# Proteome of Nitrospira inopinata pure cultures grown on ammonium (rows 1–265 of 530)

Nitrospira inopinata is a complete ammonia oxidizer (comammox): a single bacterium that oxidizes ammonia through nitrite to nitrate, using ammonia monooxygenase and then nitrite oxidoreductase. Pure cultures were repeatedly fed 150 µM ammonium after each depletion for about three weeks. The cell pellets were then lysed and digested whole for shotgun proteomics. This ammonium-grown state is the reference against which growth on guanidine was compared.

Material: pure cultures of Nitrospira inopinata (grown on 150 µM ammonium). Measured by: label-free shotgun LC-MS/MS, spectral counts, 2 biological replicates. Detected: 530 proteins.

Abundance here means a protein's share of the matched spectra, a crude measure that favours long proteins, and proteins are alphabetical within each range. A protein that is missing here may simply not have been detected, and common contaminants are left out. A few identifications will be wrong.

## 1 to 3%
NITINOP_0723 (Plastocyanin-like domain-containing protein) [A0A0S4KVS0]; NITINOP_1488 (Serine protease) [A0A0S4KRT8]; NITINOP_1884 (Putative Iron(III) dicitrate transport protein FecA) [A0A0S4KUJ1]; NITINOP_2550 (Putative Vitamin B12 transporter BtuB) [A0A0S4L0I7]; NITINOP_2921 (Short chain amide porin) [A0A0S4KUZ2]; nxrA (Nitrite oxidoreductase, alpha subunit) [A0A0S4KRS1]; oprM (Outer membrane protein OprM) [A0A0S4KS28].

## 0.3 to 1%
amoB (Ammonia monooxygenase, subunit B) [A0A0S4KWM9]; atpD (ATP synthase subunit beta) [A0A0S4KNY5]; cld (Chlorite dismutase) [A0A0S4KKY5]; clpB (Chaperone protein ClpB) [A0A0S4KRL9]; clpC (Negative regulator of genetic competence ClpC/MecB) [A0A0S4KTH2]; forA (2-oxoglutarate:ferredoxin oxidoredutase alpha subunit) [A0A0S4KPW9]; glgC (Glucose-1-phosphate adenylyltransferase) [A0A0S4KXV4]; glmU (Bifunctional protein GlmU) [A0A0S4KVV4]; hag (Flagellin) [A0A0S4KVJ2]; iscS (Cysteine desulfurase IscS) [A0A0S4KQP1]; metE (5-methyltetrahydropteroyltriglutamate--homocysteine methyltransferase) [A0A0S4KPR4]; NITINOP_0053 (Uncharacterized protein) [A0A0S4KRL7]; NITINOP_0059 (Alpha/beta hydrolase) [A0A0S4KKT2]; NITINOP_0132 (Lcl C-terminal domain-containing protein) [A0A0S4KRZ4]; NITINOP_0167 (Hemerythrin-like domain-containing protein) [A0A0S4KLA6]; NITINOP_0488 (Putative Efflux transporter, membrane fusion protein) [A0A0S4KQK5]; NITINOP_0489 (Putative ABC-type transport system, ATPase and permease component) [A0A0S4KQ57]; NITINOP_0490 (Putative Outer membrane efflux protein) [A0A0S4KQM6]; NITINOP_0492 (Putative Outer membrane efflux protein) [A0A0S4KM01]; NITINOP_0602 (Sulfatase-modifying factor enzyme-like domain-containing protein) [A0A0S4KQG7]; NITINOP_0616 (Uncharacterized protein) [A0A0S4KMK7]; NITINOP_0677 (Uncharacterized protein) [A0A0S4KTF0]; NITINOP_0728 (Plastocyanin-like domain-containing protein) [A0A0S4KMV8]; NITINOP_0868 (Uncharacterized protein) [A0A0S4KN20]; NITINOP_0912 (Glucose-6-phosphate isomerase) [A0A0S4KQ44]; NITINOP_0921 (Amine oxidase, flavin-containing) [A0A0S4KRQ6].
NITINOP_0947 (Dihydrolipoamide acetyltransferase component of pyruvate dehydrogenase complex) [A0A0S4KWC8]; NITINOP_0949 (Putative Pyruvate dehydrogenase E1 component, subunit alpha) [A0A0S4KU64]; NITINOP_0950 (Putative Orotate phosphoribosyltransferase (Modular protein)) [A0A0S4KPK5]; NITINOP_1004 (Uncharacterized protein) [A0A0S4KUG9]; NITINOP_1014 (Multicopper oxidase) [A0A0S4KPR2]; NITINOP_1582 (Uncharacterized protein) [A0A0S4KTC6]; NITINOP_1648 (Uncharacterized protein) [A0A0S4KS99]; NITINOP_1780 (CBS domain-containing protein) [A0A0S4KQN3]; NITINOP_1832 (OmpA-like domain-containing protein) [A0A0S4KR14]; NITINOP_1947 (TolB protein, periplasmic protein involved in the tonb-independent uptake of group A colicins) [A0A0S4KRE9]; NITINOP_2052 (Amidohydrolase) [A0A0S4KUP1]; NITINOP_2561 (Putative Response regulator) [A0A0S4KVX9]; NITINOP_2581 (CRISPR-associated protein Csd2) [A0A0S4KSV4]; NITINOP_2690 (aldehyde dehydrogenase (NAD(+))) [A0A0S4KWV5]; NITINOP_2791 (Putative Ferredoxin-NADP(+) reductase) [A0A0S4KTH1]; NITINOP_3176 (Putative Outer membrane protein, OmpA/MotB family) [A0A0S4L0I5]; NITINOP_3193 (PEP-CTERM protein-sorting domain-containing protein) [A0A0S4KVL6]; NITINOP_3209 (Haemolysin-type calcium binding-related domain-containing protein) [A0A0S4KVM6]; NITINOP_3265 (Putative Outer membrane efflux protein) [A0A0S4KXZ3]; NITINOP_3364 (Short chain amide porin) [A0A0S4KWX2]; nxrB (Nitrate oxidoreductase, beta subunit) [A0A0S4KR75]; pepA (Probable cytosol aminopeptidase) [A0A0S4KS88]; pnp (Polyribonucleotide nucleotidyltransferase) [A0A0S4KMU0]; ppiB (Peptidyl-prolyl cis-trans isomerase) [A0A0S4KTT3]; prcB (Proteasome subunit beta) [A0A0S4KUX8]; proS (Proline--tRNA ligase) [A0A0S4KUS5].
purA (Adenylosuccinate synthetase) [A0A0S4KRV6]; purL (Phosphoribosylformylglycinamidine synthase subunit PurL) [A0A0S4KUH1]; rpoA (DNA-directed RNA polymerase subunit alpha) [A0A0S4KU95]; rpoB (DNA-directed RNA polymerase subunit beta) [A0A0S4KTQ2]; rpoC (DNA-directed RNA polymerase subunit beta') [A0A0S4KU45]; serA (D-3-phosphoglycerate dehydrogenase) [A0A0S4KUY6]; ureB (Urease subunit beta) [A0A0S4KYM1]; ureC (Urease subunit alpha) [A0A0S4KV95].

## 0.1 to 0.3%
aclA (ATP citrate lyase, alpha subunit) [A0A0S4KLD0]; adk (Adenylate kinase) [A0A0S4KQT4]; amoA (Ammonia monooxygenase, subunit A) [A0A0S4KUL9]; apgM (2,3-Bisphosphoglycerate-independent phosphoglycerate mutase) [A0A0S4KPQ3]; argD (Acetylornithine aminotransferase) [A0A0S4KP51]; argG (Argininosuccinate synthase) [A0A0S4KP38]; argH (Argininosuccinate lyase) [A0A0S4KSE4]; argJ (Arginine biosynthesis bifunctional protein ArgJ) [A0A0S4KVR0]; aroB (3-dehydroquinate synthase) [A0A0S4KQN2]; atoB (Acetyl-CoA acetyltransferase) [A0A0S4KN93].
atpA (ATP synthase subunit alpha) [A0A0S4KSK2]; atpG (ATP synthase gamma chain) [A0A0S4KUZ1]; avaIR (Type-2 restriction enzyme AvaI) [A0A0S4KNL7]; bfrA (Bacterioferritin) [A0A0S4KWQ3]; ccpA (Methylamine utilization protein MauG) [A0A0S4KVN1]; clpP (ATP-dependent Clp protease proteolytic subunit) [A0A0S4KRV9]; ctpA (Carboxy-terminal-processing protease) [A0A0S4L0D6]; dapB (4-hydroxy-tetrahydrodipicolinate reductase) [A0A0S4KP47]; degP (Protease Do) [A0A0S4KWP4]; degQ (Protease DegQ) [A0A0S4KXK0].
dmpA (Peptidase S58) [A0A0S4KR80]; dnaK (Chaperone protein DnaK) [A0A0S4KWA8]; dnaN (Beta sliding clamp) [A0A0S4KQC7]; dnaX (DNA polymerase III subunit gamma/tau) [A0A0S4KUG3]; eno (Enolase) [A0A0S4L042]; fbaB (fructose-bisphosphate aldolase) [A0A0S4KUF4]; fumC (Fumarate hydratase class II) [A0A0S4KRS4]; galT (Galactose-1-phosphate uridylyltransferase) [A0A0S4KP82]; gatB (Aspartyl/glutamyl-tRNA(Asn/Gln) amidotransferase subunit B) [A0A0S4KSA2]; gcvP (Glycine dehydrogenase (decarboxylating)) [A0A0S4KNF6].
glgB (1,4-alpha-glucan branching enzyme GlgB) [A0A0S4KTH6]; glnA (Glutamine synthetase) [A0A0S4KQM4]; glnS (Glutamine--tRNA ligase) [A0A0S4KQM0]; gltB (Glutamate synthase) [A0A0S4KWY8]; glyA (Serine hydroxymethyltransferase) [A0A0S4KQC5]; glyQ (Glycine--tRNA ligase alpha subunit) [A0A0S4KVG9]; groEL (Chaperonin GroEL) [A0A0S4KTZ1]; guaB (Inosine-5'-monophosphate dehydrogenase) [A0A0S4KYN7]; gyrA (DNA gyrase subunit A) [A0A0S4KRK0]; hao (Hydroxylamine dehydrogenase) [A0A0S4KTM8].
hemB (Delta-aminolevulinic acid dehydratase) [A0A0S4KVS6]; hemE (Uroporphyrinogen decarboxylase) [A0A0S4KT23]; hemL (Glutamate-1-semialdehyde 2,1-aminomutase) [A0A0S4KPV0]; hisD (Histidinol dehydrogenase) [A0A0S4KP49]; idh (Isocitrate dehydrogenase) [A0A0S4KL79]; ileS (Isoleucine--tRNA ligase) [A0A0S4KR26]; lpxA (Acyl-[acyl-carrier-protein]--UDP-N-acetylglucosamine O-acyltransferase) [A0A0S4KXR1]; lpxD (UDP-3-O-acylglucosamine N-acyltransferase) [A0A0S4KVY2]; malQ (4-alpha-glucanotransferase) [A0A0S4KXX2]; map (Methionine aminopeptidase) [A0A0S4KU81].
moeA (Molybdopterin molybdenumtransferase) [A0A0S4KUD7]; mrp (Iron-sulfur cluster carrier protein) [A0A0S4KV61]; murD (UDP-N-acetylmuramoylalanine--D-glutamate ligase) [A0A0S4KQ41]; NITINOP_0006 (Glycoside hydrolase, family 57) [A0A0S4KKV4]; NITINOP_0116 (Lipoprotein) [A0A0S4KRY2]; NITINOP_0139 (YncE family protein) [A0A0S4KS31]; NITINOP_0161 (Uncharacterized oxidoreductase MexAM1_META1p0182) [A0A0S4KL23]; NITINOP_0163 (Nitroreductase) [A0A0S4KL71]; NITINOP_0168 (STAS domain-containing protein) [A0A0S4KPN6]; NITINOP_0176 (NmrA-like domain-containing protein) [A0A0S4KPC9].
NITINOP_0220 (Outer membrane protein beta-barrel domain-containing protein) [A0A0S4KL83]; NITINOP_0272 (TNase-like domain-containing protein) [A0A0S4KPM7]; NITINOP_0347 (Ribonucleoside-diphosphate reductase) [A0A0S4KSN5]; NITINOP_0351 (histidine kinase) [A0A0S4KNI2]; NITINOP_0400 (Uncharacterized protein) [A0A0S4KPZ9]; NITINOP_0491 (Putative Outer membrane efflux protein) [A0A0S4KT17]; NITINOP_0497 (Lactaldehyde dehydrogenase) [A0A0S4KLY7]; NITINOP_0519 (Peroxiredoxin) [A0A0S4KMA8]; NITINOP_0559 (Lipoprotein) [A0A0S4KP45]; NITINOP_0562 (Putative Outer membrane efflux protein) [A0A0S4KV70].
NITINOP_0566 (CBS domain-containing protein) [A0A0S4KT14]; NITINOP_0591 (CBS domain-containing protein) [A0A0S4KQX0]; NITINOP_0597 (Putative Peptidase M48, Ste24p (Modular protein)) [A0A0S4KT78]; NITINOP_0623 (Multifunctional NAD(FAD)-dependent oxidoreductase/hodanese domain-/SirA-like redox domain/Peroxiredoxin domain-containing protein) [A0A0S4KR04]; NITINOP_0638 (EfeO-type cupredoxin-like domain-containing protein) [A0A0S4KQI3]; NITINOP_0651 (Putative ABC-type transport system, auxiliary component) [A0A0S4KR38]; NITINOP_0652 (Putative ABC-type transport system, periplasmic binding component) [A0A0S4KTH7]; NITINOP_0664 (Mannosylglycerate hydrolase MGH1-like glycoside hydrolase domain-containing protein) [A0A0S4KMP4]; NITINOP_0669 (Glucoamylase) [A0A0S4KMG9]; NITINOP_0671 (Zinc metalloprotease) [A0A0S4KR53].
NITINOP_0707 (Probable phosphoketolase) [A0A0S4KVN5]; NITINOP_0713 (Putative Outer membrane efflux protein) [A0A0S4KR62]; NITINOP_0744 (Lipoprotein) [A0A0S4KMX2]; NITINOP_0809 (TldD/PmbA family protein) [A0A0S4KRE1]; NITINOP_0860 (Cytokinin riboside 5'-monophosphate phosphoribohydrolase) [A0A0S4KU13]; NITINOP_0884 (Haem-binding uptake Tiki superfamily ChaN domain-containing protein) [A0A0S4KN31]; NITINOP_0951 (Putative Fumarylacetoacetase) [A0A0S4KU24]; NITINOP_0952 (Putative dioxygenase VC_1345) [A0A0S4KNI7]; NITINOP_1045 (CRISPR-associated protein) [A0A0S4KUF1]; NITINOP_1102 (Signal transduction response regulator, receiver domain) [A0A0S4KRW6].
NITINOP_1111 (Putative NADH-quinone oxidoreductase, subunit G) [A0A0S4KUI4]; NITINOP_1144 (Transcriptional regulator, LuxR family) [A0A0S4KP28]; NITINOP_1162 (Putative Peptidase M) [A0A0S4KS37]; NITINOP_1163 (TolB protein) [A0A0S4KSI6]; NITINOP_1187 (Outer membrane protein beta-barrel domain-containing protein) [A0A0S4KX02]; NITINOP_1306 (Protein QmcA) [A0A0S4KSJ5]; NITINOP_1435 (Ferritin/DPS domain-containing protein) [A0A0S4KTB6]; NITINOP_1468 (peptidylprolyl isomerase) [A0A0S4KVQ5]; NITINOP_1476 (Protogloblin ApPgb) [A0A0S4KPT6]; NITINOP_1496 (Putative Peptidase M16) [A0A0S4KQ42].
NITINOP_1526 (Putative Ubiquinone/menaquinone biosynthesis methyltransferase UbiE) [A0A0S4KR78]; NITINOP_1529 (Exo-alpha-sialidase) [A0A0S4KTI6]; NITINOP_1532 (RNA polymerase subunit sigma-24) [A0A0S4KVU3]; NITINOP_1533 (YCII-related domain-containing protein) [A0A0S4KPZ8]; NITINOP_1548 (Putative Response regulator, CheY-like) [A0A0S4KVV2]; NITINOP_1554 (Indoleamine 2,3-dioxygenase) [A0A0S4KQ16]; NITINOP_1581 (Uncharacterized protein) [A0A0S4KQ46]; NITINOP_1591 (Putative Quinol-cytochrome c reductase, FeS subunit, modulated with PRC-barrel (Modular protein)) [A0A0S4KVP6]; NITINOP_1647 (Exported protein) [A0A0S4KTZ8]; NITINOP_1650 (Uncharacterized 37.6 kDa protein in cld 5'region) [A0A0S4KQA8].
NITINOP_1772 (Putative Type IV pili biogenesis protein PilQ) [A0A0S4KWF1]; NITINOP_1833 (Uncharacterized protein) [A0A0S4KUD8]; NITINOP_1868 (Putative TonB-dependent receptor plug) [A0A0S4KUI0]; NITINOP_1893 (Metal-dependent carboxypeptidase) [A0A0S4KQY7]; NITINOP_1902 (Phosphodiesterase/alkaline phosphatase D) [A0A0S4KUR1]; NITINOP_1903 (YokE-like PH domain-containing protein) [A0A0S4KWS4]; NITINOP_1918 (Putative Aminomethyltransferase) [A0A0S4KUS6]; NITINOP_1937 (Putative TonB-dependent receptor) [A0A0S4KUC9]; NITINOP_1987 (Dienelactone hydrolase-like enzyme) [A0A0S4KT57]; NITINOP_2001 (dihydroneopterin aldolase) [A0A0S4KUJ3].
NITINOP_2017 (DUF2589 domain-containing protein) [A0A0S4KUK3]; NITINOP_2019 (Uncharacterized protein) [A0A0S4KT89]; NITINOP_2059 (LysM domain-containing protein) [A0A0S4KRR2]; NITINOP_2097 (Uncharacterized protein) [A0A0S4KUT4]; NITINOP_2119 (Virulence plasmid A protein) [A0A0S4KRL0]; NITINOP_2189 (Lipoprotein) [A0A0S4KUY4]; NITINOP_2195 (Putative Pyruvate decarboxylase) [A0A0S4KTS1]; NITINOP_2229 (DUF1844 domain-containing protein) [A0A0S4KRV4]; NITINOP_2314 (Putative Peptidoglycan-associated lipoprotein) [A0A0S4KXL5]; NITINOP_2315 (DUF255 domain-containing protein) [A0A0S4KSG6].
NITINOP_2324 (Heat shock protein, Hsp20 family) [A0A0S4KVD4]; NITINOP_2328 (Putative Heavy metal efflux system, outer membrane lipoprotein) [A0A0S4KY09]; NITINOP_2434 (Uncharacterized protein) [A0A0S4KW47]; NITINOP_2435 (Right handed beta helix domain-containing protein) [A0A0S4KUD4]; NITINOP_2454 (Uncharacterized protein) [A0A0S4L0A2]; NITINOP_2473 (Uncharacterized protein) [A0A0S4KTS7]; NITINOP_2642 (Soluble hydrogenase, small subunit) [A0A0S4KWQ8]; NITINOP_2655 (Periplasmic heavy metal sensor) [A0A0S4KYV7]; NITINOP_2676 (RsbT co-antagonist protein RsbRD N-terminal domain-containing protein) [A0A0S4KW83]; NITINOP_2709 (Heme-binding protein) [A0A0S4KT87].
NITINOP_2710 (Putative Glycogen debranching enzyme) [A0A0S4L0X7]; NITINOP_2737 (Lipoprotein) [A0A0S4KWE4]; NITINOP_2749 (Nmd3 N-terminal domain-containing protein) [A0A0S4KWF8]; NITINOP_2798 (DUF465 domain-containing protein) [A0A0S4KX20]; NITINOP_2908 (Putative NAD-dependent alcohol dehydrogenase) [A0A0S4KXH7]; NITINOP_2912 (Copper amine oxidase catalytic domain-containing protein) [A0A0S4KTX0]; NITINOP_3005 (HTH cro/C1-type domain-containing protein) [A0A0S4KX63]; NITINOP_3025 (Uncharacterized protein) [A0A0S4KXE3]; NITINOP_3026 (DUF3386 family protein) [A0A0S4KXS5]; NITINOP_3131 (Putative Oxidoreductase, Gfo/Idh/MocA family) [A0A0S4KUN8].
NITINOP_3136 (Putative Outer membrane chaperone Skp) [A0A0S4KUM4]; NITINOP_3137 (Outer membrane protein assembly factor BamA) [A0A0S4KXM9]; NITINOP_3143 (HD/PDEase domain-containing protein) [A0A0S4KUM5]; NITINOP_3201 (Uncharacterized protein) [A0A0S4KXT7]; NITINOP_3272 (Putative N-carbamoyl-D-amino acid hydrolase) [A0A0S4L0R6]; NITINOP_3281 (Putative Oligoendopeptidase F) [A0A0S4KY07]; NITINOP_3321 (DUF4168 domain-containing protein) [A0A0S4KVZ7]; NITINOP_3335 (Putative Nitrite oxidoreductase, cytochrome c containing membrane subunit) [A0A0S4KV82]; NITINOP_3382 (DUF1015 domain-containing protein) [A0A0S4KVC5]; paaF (Enoyl-CoA hydratase-isomerase) [A0A0S4KRS3].
pccB (Propionyl-CoA carboxylase) [A0A0S4KN96]; pdxJ (Pyridoxine 5'-phosphate synthase) [A0A0S4KTP9]; pfkA (Pyrophosphate--fructose 6-phosphate 1-phosphotransferase) [A0A0S4KQS3]; porA (Pyruvate:ferredoxin oxidoreductase, alpha subunit) [A0A0S4KTI0]; ppdK (Pyruvate, phosphate dikinase) [A0A0S4KV12]; proC (Pyrroline-5-carboxylate reductase) [A0A0S4KNC4]; prpB (Methylisocitrate lyase) [A0A0S4KU05]; prpD (2-methylcitrate dehydratase) [A0A0S4KNH1]; purH (Bifunctional purine biosynthesis protein PurH) [A0A0S4KW79]; pycB (Pyruvate carboxylase, subunit B) [A0A0S4KV09].
pyrC (Dihydroorotase) [A0A0S4KVN3]; rbpB (Putative RNA-binding protein RbpB) [A0A0S4KUV4]; rbr (Rubrerythrin) [A0A0S4KSY1]; rfaEa (D-beta-D-heptose 7-phosphate kinase, domain I of bifunctional protein HldE) [A0A0S4KTQ1]; rho (Transcription termination factor Rho) [A0A0S4KMY4]; rng (Ribonuclease G) [A0A0S4KRU8]; rny (Ribonuclease Y) [A0A0S4KVB0]; rph (Ribonuclease PH) [A0A0S4KVY6]; rplD (Large ribosomal subunit protein uL4) [A0A0S4KQI6]; rpoD (RNA polymerase sigma factor SigA) [A0A0S4KPI9].
rpsC (Small ribosomal subunit protein uS3) [A0A0S4KW28]; rpsD (Small ribosomal subunit protein uS4) [A0A0S4KTV4]; rpsM (Small ribosomal subunit protein uS13) [A0A0S4KUC8]; rpsR (Small ribosomal subunit protein bS18) [A0A0S4KPX8]; sdhA or nadB (Succinate dehydrogenase/fumarate reductase, flavoprotein subunit or L-aspartate oxidase) [A0A0S4KN65]; speB (Putative agmatinase 2) [A0A0S4KUT0]; thiC (Phosphomethylpyrimidine synthase) [A0A0S4KUR0]; thrS (Threonine--tRNA ligase) [A0A0S4KV23]; tig (Trigger factor) [A0A0S4KS71]; tktA (Transketolase) [A0A0S4KS21].
ttgA (Toluene efflux pump periplasmic linker protein TtgA) [A0A0S4KRY5]; tufB (Elongation factor Tu) [A0A0S4KU72]; ureG (Urease accessory protein UreG) [A0A0S4KW19]; urtA (Urea ABC transporter, urea binding protein UrtA) [A0A0S4KYR4]; xecD (2-(R)-hydroxypropyl-CoM dehydrogenase) [A0A0S4KPC8]; yqjG (Glutathionyl-hydroquinone reductase YqjG) [A0A0S4KQZ2]; yrpG (Uncharacterized oxidoreductase YrpG) [A0A0S4KXN7]; zwf (Glucose-6-phosphate 1-dehydrogenase) [A0A0S4KSH0].

Outer membrane transporters and porins, including a FecA-like iron transporter, a BtuB-like vitamin B12 transporter, OprM and a short-chain amide porin, rank above most enzymes. The alpha subunit of nitrite oxidoreductase and ammonia monooxygenase subunit B are among the most abundant proteins, so both halves of complete nitrification are represented. The urease alpha and beta subunits are also detected, consistent with this organism's ability to use urea. Values are each protein's share of all spectra in the sample, not absolute amounts.